== LOC100811386 (33 kDa subunit of oxygen evolving system of photosystem II) in Glycine max ==

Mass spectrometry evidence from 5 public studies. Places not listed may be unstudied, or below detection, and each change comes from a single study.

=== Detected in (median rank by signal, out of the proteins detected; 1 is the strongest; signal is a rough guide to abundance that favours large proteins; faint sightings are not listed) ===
• leaf (Glycine max with Tetranychus urticae)  no. 100 of 840 (1 study)
• leaf  no. 150 of 1800 (4 studies, 25 to 380)
• root  no. 3200 of 5500 (1 study)